== Homo sapiens COL19A1, Collagen alpha-1(XIX) chain [Q14993] ==

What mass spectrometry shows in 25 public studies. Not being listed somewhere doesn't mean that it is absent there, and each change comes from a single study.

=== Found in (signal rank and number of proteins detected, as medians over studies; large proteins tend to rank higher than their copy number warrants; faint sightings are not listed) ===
- articular cartilage [#230 of 490 (1 study)]
- NLF cells [#740 of 3600 (1 study)]
- NBL-S cells [#890 of 3900 (1 study)]
- RD cells [#2400 of 7700 (2 studies)]
- RH36 cells [#1800 of 4300 (1 study)]
- MO3.13 cells [#1600 of 3200 (1 study)]
- midbrain organoids [#2200 of 6300 (1 study)]
- WM239A cells [#2600 of 7200 (1 study)]
- RD cells (Homo sapiens with Enterovirus A71) [#1600 of 2600 (1 study)]
- UPMM3 cells [#2000 of 3200 (1 study)]
- D283 Med cells [#4500 of 9600 (1 study)]
- MEL202 R625G-DEG cells [#4400 of 7900 (1 study)]
- LP-1 cells [#4700 of 8100 (1 study)]
- iPSC-derived dopaminergic neurons [#4900 of 8800 (1 study)]
- SK-MEL-28 cells [#5500 of 11000 (1 study)]
- A375 cells [#5100 of 8100 (3 studies, 5000 to 5800)]

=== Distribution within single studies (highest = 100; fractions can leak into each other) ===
- autonomic ganglia cancer cell lines 100, skin cancer cell lines 90, soft tissue cancer cell lines 65, kidney cancer cell lines 28
- KOPN-8 cells 100, HAL-01 cells 29, COG-LL-356h cells 18, Kasumi-10 cells 13, down to KARPAS-45 cells 2

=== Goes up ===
- human A375 melanoma cells | CR-1-31-B (10 nM, 36 h) vs DMSO | 3× (n=4)
- human embryonic stem cell-derived skeletal muscle myotubes (GENEA016 line) differentiated in culture | testosterone, follistatin and myokine cocktail combined vs untreated | 1.6× (n=3)
- human embryonic stem cell-derived skeletal muscle myotubes (GENEA016 line) differentiated in culture | follistatin vs untreated | 2.7× (n=3)
- human K029A melanoma cells | pitavastatin (24 h) vs DMSO, in BRAF-inhibitor resistant cells | 1.8× (n=3)
- human K029A melanoma cells | chronic BRAF-inhibitor resistant vs parental, both DMSO-treated | 2.2× (n=3)
- human MO3.13 oligodendroglial cell line | PMA (96 h) vs untreated | 2.4× (n=3)
- human MO3.13 oligodendroglial cell line | PMA vs untreated | 2.3× (n=3)

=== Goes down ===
- human K029A melanoma cells | pitavastatin plus GGPP vs pitavastatin alone, in BRAF-inhibitor resistant cells | 2× (n=3)

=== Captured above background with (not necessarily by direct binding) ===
- newly synthesized proteins enriched by click chemistry from culture medium of human A375 melanoma cells | AHA-labeled newly synthesized protein enrichment vs methionine-only negative control, both untreated | quantified only in AHA control (n=4)

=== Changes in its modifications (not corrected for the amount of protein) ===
- S81 phosphorylation (Q14993): human PANC-1 pancreatic carcinoma cells | vvDD-IL2 vaccinia virus infection vs mock | 1.7× lower (n=4)
- S81 phosphorylation (Q14993): human RPE1 epithelial cells | DYRK1B-SFB overexpression (doxycycline, 36 h) vs DYRK1B control line | 1.4× higher (n=2)